## uvrC – UvrABC system protein C in Bacillus subtilis [P14951]

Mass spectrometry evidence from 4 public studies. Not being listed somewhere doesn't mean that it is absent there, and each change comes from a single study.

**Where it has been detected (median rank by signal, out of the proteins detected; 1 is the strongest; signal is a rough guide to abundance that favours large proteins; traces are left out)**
- cultured cells — no. 980 of 1900 (2 studies, 540 to 1400)
- spores — no. 990 of 1800 (1 study)
- pellicle biofilm — no. 1200 of 2500 (1 study)